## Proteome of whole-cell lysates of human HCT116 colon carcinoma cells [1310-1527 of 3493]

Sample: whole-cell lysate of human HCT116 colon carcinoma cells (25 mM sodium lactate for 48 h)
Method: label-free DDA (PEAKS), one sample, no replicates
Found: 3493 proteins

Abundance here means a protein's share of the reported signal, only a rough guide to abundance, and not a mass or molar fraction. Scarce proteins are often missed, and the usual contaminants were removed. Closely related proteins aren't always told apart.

| rank | symbol | protein id | protein name | abundance (ppm) |
| --- | --- | --- | --- | --- |
| 1310 | ETHE1 | O95571 | Persulfide dioxygenase ETHE1, mitochondrial | 78 |
| 1311 | PSAT1 | Q9Y617 | Phosphoserine aminotransferase | 78 |
| 1312 | MBNL1 | Q9NR56 | Muscleblind-like protein 1 | 78 |
| 1313 | AP1G1 | O43747 | AP-1 complex subunit gamma-1 | 78 |
| 1314 | RAVER1 | Q8IY67 | Ribonucleoprotein PTB-binding 1 | 77 |
| 1315 | SNRPB2 | P08579 | U2 small nuclear ribonucleoprotein B'' | 77 |
| 1316 | MRPL16 | Q9NX20 | Large ribosomal subunit protein uL16m | 77 |
| 1317 | ENO2 | P09104 | Gamma-enolase | 77 |
| 1318 | SAP18 | O00422 | Histone deacetylase complex subunit SAP18 | 77 |
| 1319 | H2BC19P | Q6DRA6 | Putative histone H2B type 2-D | 77 |
| 1320 | H2BC20P | Q6DN03 | Putative histone H2B type 2-C | 77 |
| 1321 | SERPINB5 | P36952 | Serpin B5 | 77 |
| 1322 | SMARCC2 | Q8TAQ2 | SWI/SNF complex subunit SMARCC2 | 77 |
| 1323 | PDE12 | Q6L8Q7 | 2',5'-phosphodiesterase 12 | 76 |
| 1324 | ZMPSTE24 | O75844 | CAAX prenyl protease 1 homolog | 76 |
| 1325 | CSTF3 | Q12996 | Cleavage stimulation factor subunit 3 | 76 |
| 1326 | UQCR10 | Q9UDW1 | Cytochrome b-c1 complex subunit 9 | 76 |
| 1327 | DAD1 | P61803 | Dolichyl-diphosphooligosaccharide--protein glycosyltransferase subunit DAD1 | 76 |
| 1328 | POP1 | Q99575 | Ribonucleases P/MRP protein subunit POP1 | 76 |
| 1329 | LSG1 | Q9H089 | Large subunit GTPase 1 homolog | 76 |
| 1330 | MGME1 | Q9BQP7 | Mitochondrial genome maintenance exonuclease 1 | 76 |
| 1331 | CMPK1 | P30085 | UMP-CMP kinase | 76 |
| 1332 | TMED4 | Q7Z7H5 | Transmembrane emp24 domain-containing protein 4 | 76 |
| 1333 | MRPL46 | Q9H2W6 | Large ribosomal subunit protein mL46 | 76 |
| 1334 | STK39 | Q9UEW8 | STE20/SPS1-related proline-alanine-rich protein kinase | 76 |
| 1335 | GNG12 | Q9UBI6 | Guanine nucleotide-binding protein G(I)/G(S)/G(O) subunit gamma-12 | 76 |
| 1336 | RBM26 | Q5T8P6 | RNA-binding protein 26 | 76 |
| 1337 | EXOSC3 | Q9NQT5 | Exosome complex component RRP40 | 75 |
| 1338 | SLC25A4 | P12235 | ADP/ATP translocase 1 | 75 |
| 1339 | MRPL9 | Q9BYD2 | Large ribosomal subunit protein bL9m | 75 |
| 1340 | TES | Q9UGI8 | Testin | 75 |
| 1341 | ACSL4 | O60488 | Long-chain-fatty-acid--CoA ligase 4 | 75 |
| 1342 | GRWD1 | Q9BQ67 | Glutamate-rich WD repeat-containing protein 1 | 75 |
| 1343 | RMDN1 | Q96DB5 | Regulator of microtubule dynamics protein 1 | 74 |
| 1344 | MPHOSPH10 | O00566 | U3 small nucleolar ribonucleoprotein protein MPP10 | 74 |
| 1345 | MBOAT7 | Q96N66 | Membrane-bound acylglycerophosphatidylinositol O-acyltransferase MBOAT7 | 74 |
| 1346 | TERF2IP | Q9NYB0 | Telomeric repeat-binding factor 2-interacting protein 1 | 74 |
| 1347 | POLR1C | O15160 | DNA-directed RNA polymerases I and III subunit RPAC1 | 74 |
| 1348 | SNCG | O76070 | Gamma-synuclein | 74 |
| 1349 | PON2 | Q15165 | Serum paraoxonase/arylesterase 2 | 74 |
| 1350 | ARPC3 | O15145 | Actin-related protein 2/3 complex subunit 3 | 73 |
| 1351 | DPF2 | Q92785 | Zinc finger protein ubi-d4 | 73 |
| 1352 | DDX52 | Q9Y2R4 | Probable ATP-dependent RNA helicase DDX52 | 73 |
| 1353 | NMT1 | P30419 | Glycylpeptide N-tetradecanoyltransferase 1 | 73 |
| 1354 | CMBL | Q96DG6 | Carboxymethylenebutenolidase homolog | 73 |
| 1355 | SRI | P30626 | Sorcin | 72 |
| 1356 | BLMH | Q13867 | Bleomycin hydrolase | 72 |
| 1357 | NAA15 | Q9BXJ9 | N-alpha-acetyltransferase 15, NatA auxiliary subunit | 72 |
| 1358 | PTPN11 | Q06124 | Tyrosine-protein phosphatase non-receptor type 11 | 72 |
| 1359 | NDUFS6 | O75380 | NADH dehydrogenase [ubiquinone] iron-sulfur protein 6, mitochondrial | 72 |
| 1360 | RDH11 | Q8TC12 | Retinol dehydrogenase 11 | 72 |
| 1361 | MRPL24 | Q96A35 | Large ribosomal subunit protein uL24m | 72 |
| 1362 | CORO1B | Q9BR76 | Coronin-1B | 72 |
| 1363 | DHRS7 | Q9Y394 | Dehydrogenase/reductase SDR family member 7 | 72 |
| 1364 | YBX3 | P16989 | Y-box-binding protein 3 | 72 |
| 1365 | RFC2 | P35250 | Replication factor C subunit 2 | 72 |
| 1366 | ME1 | P48163 | NADP-dependent malic enzyme | 72 |
| 1367 | HARS2 | P49590 | Histidine--tRNA ligase, mitochondrial | 72 |
| 1368 | DNAJC8 | O75937 | DnaJ homolog subfamily C member 8 | 72 |
| 1369 | VSNL1 | P62760 | Visinin-like protein 1 | 72 |
| 1370 | HMOX2 | P30519 | Heme oxygenase 2 | 72 |
| 1371 | EIF1 | P41567 | Eukaryotic translation initiation factor 1 | 72 |
| 1372 | NLE1 | Q9NVX2 | Notchless protein homolog 1 | 72 |
| 1373 | NUCB2 | P80303 | Nucleobindin-2 | 72 |
| 1374 | CD81 | P60033 | CD81 antigen | 72 |
| 1375 | GFPT1 | Q06210 | Glutamine--fructose-6-phosphate aminotransferase [isomerizing] 1 | 72 |
| 1376 | DNTTIP2 | Q5QJE6 | Deoxynucleotidyltransferase terminal-interacting protein 2 | 72 |
| 1377 | VTA1 | Q9NP79 | Vacuolar protein sorting-associated protein VTA1 homolog | 71 |
| 1378 | POLR2A | P24928 | DNA-directed RNA polymerase II subunit RPB1 | 71 |
| 1379 | UTP4 | Q969X6 | U3 small nucleolar RNA-associated protein 4 homolog | 71 |
| 1380 | ESYT2 | A0FGR8 | Extended synaptotagmin-2 | 71 |
| 1381 | ASS1 | P00966 | Argininosuccinate synthase | 71 |
| 1382 | MDC1 | Q14676 | Mediator of DNA damage checkpoint protein 1 | 71 |
| 1383 | TMEM33 | P57088 | Transmembrane protein 33 | 71 |
| 1384 | PFDN2 | Q9UHV9 | Prefoldin subunit 2 | 71 |
| 1385 | DNAJC11 | Q9NVH1 | DnaJ homolog subfamily C member 11 | 71 |
| 1386 | ESRP1 | Q6NXG1 | Epithelial splicing regulatory protein 1 | 70 |
| 1387 | PHPT1 | Q9NRX4 | 14 kDa phosphohistidine phosphatase | 70 |
| 1388 | NLN | Q9BYT8 | Neurolysin, mitochondrial | 70 |
| 1389 | TCEA1 | P23193 | Transcription elongation factor A protein 1 | 70 |
| 1390 | ERLIN1 | O75477 | Erlin-1 | 70 |
| 1391 | ST14 | Q9Y5Y6 | Suppressor of tumorigenicity 14 protein | 70 |
| 1392 | DTYMK | P23919 | Thymidylate kinase | 70 |
| 1393 | SHMT1 | P34896 | Serine hydroxymethyltransferase, cytosolic | 70 |
| 1394 | MRPL21 | Q7Z2W9 | Large ribosomal subunit protein bL21m | 70 |
| 1395 | PPP3CA | Q08209 | Protein phosphatase 3 catalytic subunit alpha | 70 |
| 1396 | SLC25A22 | Q9H936 | Mitochondrial glutamate carrier 1 | 70 |
| 1397 | RBM28 | Q9NW13 | RNA-binding protein 28 | 69 |
| 1398 | CHTOP | Q9Y3Y2 | Chromatin target of PRMT1 protein | 69 |
| 1399 | GNS | P15586 | N-acetylglucosamine-6-sulfatase | 69 |
| 1400 | UBE2D3 | P61077 | Ubiquitin-conjugating enzyme E2 D3 | 69 |
| 1401 | UBE2D2 | P62837 | Ubiquitin-conjugating enzyme E2 D2 | 69 |
| 1402 | NDUFA2 | O43678 | NADH dehydrogenase [ubiquinone] 1 alpha subcomplex subunit 2 | 69 |
| 1403 | HEXIM1 | O94992 | Protein HEXIM1 | 69 |
| 1404 | DNAJA3 | Q96EY1 | DnaJ homolog subfamily A member 3, mitochondrial | 69 |
| 1405 | ELAC2 | Q9BQ52 | Zinc phosphodiesterase ELAC protein 2 | 69 |
| 1406 | PDCD4 | Q53EL6 | Programmed cell death protein 4 | 69 |
| 1407 | CRK | P46108 | Adapter molecule crk | 69 |
| 1408 | MRPL54 | Q6P161 | Large ribosomal subunit protein mL54 | 69 |
| 1409 | RALA | P11233 | Ras-related protein Ral-A | 69 |
| 1410 | POLR2C | P19387 | DNA-directed RNA polymerase II subunit RPB3 | 69 |
| 1411 | DNPH1 | O43598 | 5-hydroxymethyl-dUMP N-hydrolase | 69 |
| 1412 | PPP1R8 | Q12972 | Nuclear inhibitor of protein phosphatase 1 | 69 |
| 1413 | ATL3 | Q6DD88 | Atlastin-3 | 68 |
| 1414 | SLC7A5 | Q01650 | Large neutral amino acids transporter small subunit 1 | 68 |
| 1415 | MRPS5 | P82675 | Small ribosomal subunit protein uS5m | 68 |
| 1416 | DPP7 | Q9UHL4 | Dipeptidyl peptidase 2 | 68 |
| 1417 | MRPL40 | Q9NQ50 | Large ribosomal subunit protein mL40 | 68 |
| 1418 | CISD2 | Q8N5K1 | CDGSH iron-sulfur domain-containing protein 2 | 68 |
| 1419 | NDUFB11 | Q9NX14 | NADH dehydrogenase [ubiquinone] 1 beta subcomplex subunit 11, mitochondrial | 67 |
| 1420 | ATP6V0D1 | P61421 | V-type proton ATPase subunit d 1 | 67 |
| 1421 | AIMP2 | Q13155 | Aminoacyl tRNA synthase complex-interacting multifunctional protein 2 | 67 |
| 1422 | EEF1E1 | O43324 | Eukaryotic translation elongation factor 1 epsilon-1 | 67 |
| 1423 | NOP16 | Q9Y3C1 | Nucleolar protein 16 | 67 |
| 1424 | VASP | P50552 | Vasodilator-stimulated phosphoprotein | 67 |
| 1425 | ATAD3B | Q5T9A4 | ATPase family AAA domain-containing protein 3B | 67 |
| 1426 | PLRG1 | O43660 | Pleiotropic regulator 1 | 67 |
| 1427 | PNPT1 | Q8TCS8 | Polyribonucleotide nucleotidyltransferase 1, mitochondrial | 67 |
| 1428 | UBXN4 | Q92575 | UBX domain-containing protein 4 | 67 |
| 1429 | HTATSF1 | O43719 | 17S U2 SnRNP complex component HTATSF1 | 67 |
| 1430 | THOP1 | P52888 | Thimet oligopeptidase | 67 |
| 1431 | NUP54 | Q7Z3B4 | Nucleoporin p54 | 67 |
| 1432 | CYP51A1 | Q16850 | Lanosterol 14-alpha demethylase | 67 |
| 1433 | LMAN2 | Q12907 | Vesicular integral-membrane protein VIP36 | 67 |
| 1434 | CEBPZ | Q03701 | CCAAT/enhancer-binding protein zeta | 67 |
| 1435 | RCL1 | Q9Y2P8 | RNA 3'-terminal phosphate cyclase-like protein | 66 |
| 1436 | PALLD | Q8WX93 | Palladin | 66 |
| 1437 | COX7A2L | O14548 | Cytochrome c oxidase subunit 7A2-like, mitochondrial | 66 |
| 1438 | SCFD1 | Q8WVM8 | Sec1 family domain-containing protein 1 | 66 |
| 1439 | KDM1A | O60341 | Lysine-specific histone demethylase 1A | 66 |
| 1440 | OCIAD2 | Q56VL3 | OCIA domain-containing protein 2 | 66 |
| 1441 | GALE | Q14376 | UDP-glucose 4-epimerase | 66 |
| 1442 | CSTF2 | P33240 | Cleavage stimulation factor subunit 2 | 66 |
| 1443 | EIF3K | Q9UBQ5 | Eukaryotic translation initiation factor 3 subunit K | 66 |
| 1444 | ATP6V1G1 | O75348 | V-type proton ATPase subunit G 1 | 66 |
| 1445 | PAF1 | Q8N7H5 | RNA polymerase II-associated factor 1 homolog | 66 |
| 1446 | MTX1 | Q13505 | Metaxin-1 | 66 |
| 1447 | HSD17B11 | Q8NBQ5 | Estradiol 17-beta-dehydrogenase 11 | 66 |
| 1448 | NOL10 | Q9BSC4 | Nucleolar protein 10 | 66 |
| 1449 | MRPS10 | P82664 | Small ribosomal subunit protein uS10m | 66 |
| 1450 | TOMM34 | Q15785 | Mitochondrial import receptor subunit TOM34 | 65 |
| 1451 | AP1B1 | Q10567 | AP-1 complex subunit beta-1 | 65 |
| 1452 | RAB1B | Q9H0U4 | Ras-related protein Rab-1B | 65 |
| 1453 | CTR9 | Q6PD62 | RNA polymerase-associated protein CTR9 homolog | 65 |
| 1454 | PGM2 | Q96G03 | Phosphopentomutase | 65 |
| 1455 | UBA6 | A0AVT1 | Ubiquitin-like modifier-activating enzyme 6 | 65 |
| 1456 | ABHD14B | Q96IU4 | Putative protein-lysine deacylase ABHD14B | 65 |
| 1457 | YLPM1 | P49750 | YLP motif-containing protein 1 | 65 |
| 1458 | POLDIP2 | Q9Y2S7 | Polymerase delta-interacting protein 2 | 65 |
| 1459 | UFD1 | Q92890 | Ubiquitin recognition factor in ER-associated degradation protein 1 | 65 |
| 1460 | BAG6 | P46379 | Large proline-rich protein BAG6 | 64 |
| 1461 | ACADS | P16219 | Short-chain specific acyl-CoA dehydrogenase, mitochondrial | 64 |
| 1462 | CUTA | O60888 | Protein CutA | 64 |
| 1463 | NUP153 | P49790 | Nuclear pore complex protein Nup153 | 64 |
| 1464 | CDK11B | P21127 | Cyclin-dependent kinase 11B | 64 |
| 1465 | MRPL53 | Q96EL3 | Large ribosomal subunit protein mL53 | 64 |
| 1466 | NOSIP | Q9Y314 | Nitric oxide synthase-interacting protein | 64 |
| 1467 | LSM3 | P62310 | U6 snRNA-associated Sm-like protein LSm3 | 64 |
| 1468 | LSM5 | Q9Y4Y9 | U6 snRNA-associated Sm-like protein LSm5 | 64 |
| 1469 | IDE | P14735 | Insulin-degrading enzyme | 64 |
| 1470 | SURF4 | O15260 | Surfeit locus protein 4 | 64 |
| 1471 | PLP2 | Q04941 | Proteolipid protein 2 | 64 |
| 1472 | OSBP | P22059 | Oxysterol-binding protein 1 | 64 |
| 1473 | TJP1 | Q07157 | Tight junction protein 1 | 64 |
| 1474 | ARL6IP5 | O75915 | PRA1 family protein 3 | 64 |
| 1475 | SQLE | Q14534 | Squalene monooxygenase | 64 |
| 1476 | SRP54 | P61011 | Signal recognition particle subunit SRP54 | 63 |
| 1477 | TIAL1 | Q01085 | Nucleolysin TIAR | 63 |
| 1478 | MAK16 | Q9BXY0 | Protein MAK16 homolog | 63 |
| 1479 | MRPS2 | Q9Y399 | Small ribosomal subunit protein uS2m | 63 |
| 1480 | TOMM5 | Q8N4H5 | Mitochondrial import receptor subunit TOM5 homolog | 62 |
| 1481 | LAMP2 | P13473 | Lysosome-associated membrane glycoprotein 2 | 62 |
| 1482 | UTP3 | Q9NQZ2 | Something about silencing protein 10 | 62 |
| 1483 | BZW2 | Q9Y6E2 | eIF5-mimic protein 1 | 62 |
| 1484 | PGLS | O95336 | 6-phosphogluconolactonase | 62 |
| 1485 | GLO1 | Q04760 | Lactoylglutathione lyase | 62 |
| 1486 | SMNDC1 | O75940 | Survival of motor neuron-related-splicing factor 30 | 62 |
| 1487 | FLII | Q13045 | Protein flightless-1 homolog | 62 |
| 1488 | GSS | P48637 | Glutathione synthetase | 62 |
| 1489 | PPP1CA | P62136 | Serine/threonine-protein phosphatase PP1-alpha catalytic subunit | 62 |
| 1490 | ERGIC1 | Q969X5 | Endoplasmic reticulum-Golgi intermediate compartment protein 1 | 62 |
| 1491 | NDUFA6 | P56556 | NADH dehydrogenase [ubiquinone] 1 alpha subcomplex subunit 6 | 62 |
| 1492 | GBA1 | P04062 | Lysosomal acid glucosylceramidase | 62 |
| 1493 | SERPINB6 | P35237 | Serpin B6 | 62 |
| 1494 | KPNA3 | O00505 | Importin subunit alpha-4 | 61 |
| 1495 | ENAH | Q8N8S7 | Protein enabled homolog | 61 |
| 1496 | COPS2 | P61201 | COP9 signalosome complex subunit 2 | 61 |
| 1497 | PFKM | P08237 | ATP-dependent 6-phosphofructokinase, muscle type | 61 |
| 1498 | RHOG | P84095 | Rho-related GTP-binding protein RhoG | 61 |
| 1499 | MRPL58 | Q14197 | Large ribosomal subunit protein mL62 | 61 |
| 1500 | MCAT | Q8IVS2 | Malonyl-CoA-acyl carrier protein transacylase, mitochondrial | 61 |
| 1501 | LACTB2 | Q53H82 | Endoribonuclease LACTB2 | 61 |
| 1502 | MRPS25 | P82663 | Small ribosomal subunit protein mS25 | 61 |
| 1503 | CARM1 | Q86X55 | Histone-arginine methyltransferase CARM1 | 61 |
| 1504 | DCBLD2 | Q96PD2 | Discoidin, CUB and LCCL domain-containing protein 2 | 61 |
| 1505 | OXA1L | Q15070 | Mitochondrial inner membrane protein OXA1L | 61 |
| 1506 | CUL1 | Q13616 | Cullin-1 | 61 |
| 1507 | LRPAP1 | P30533 | Alpha-2-macroglobulin receptor-associated protein | 60 |
| 1508 | BCAT2 | O15382 | Branched-chain-amino-acid aminotransferase, mitochondrial | 60 |
| 1509 | TXNDC17 | Q9BRA2 | Thioredoxin domain-containing protein 17 | 60 |
| 1510 | ANXA7 | P20073 | Annexin A7 | 60 |
| 1511 | RAP1B | P61224 | Ras-related protein Rap-1b | 60 |
| 1512 | NDUFB8 | O95169 | NADH dehydrogenase [ubiquinone] 1 beta subcomplex subunit 8, mitochondrial | 60 |
| 1513 | HDAC2 | Q92769 | Histone deacetylase 2 | 60 |
| 1514 | IK | Q13123 | Protein Red | 60 |
| 1515 | PYGB | P11216 | Glycogen phosphorylase, brain form | 59 |
| 1516 | DGLUCY | Q7Z3D6 | D-glutamate cyclase, mitochondrial | 59 |
| 1517 | UBE2M | P61081 | NEDD8-conjugating enzyme Ubc12 | 59 |
| 1518 | KRI1 | Q8N9T8 | Protein KRI1 homolog | 59 |
| 1519 | MTA1 | Q13330 | Metastasis-associated protein MTA1 | 59 |
| 1520 | THOC2 | Q8NI27 | THO complex subunit 2 | 59 |
| 1521 | UTP18 | Q9Y5J1 | U3 small nucleolar RNA-associated protein 18 homolog | 59 |
| 1522 | RETSAT | Q6NUM9 | All-trans-retinol 13,14-reductase | 59 |
| 1523 | UBE2O | Q9C0C9 | (E3-independent) E2 ubiquitin-conjugating enzyme | 58 |
| 1524 | SPTLC1 | O15269 | Serine palmitoyltransferase 1 | 58 |
| 1525 | SEC23A | Q15436 | Protein transport protein Sec23A | 58 |
| 1526 | MRPL23 | Q16540 | Large ribosomal subunit protein uL23m | 58 |
| 1527 | SQOR | Q9Y6N5 | Sulfide:quinone oxidoreductase, mitochondrial | 58 |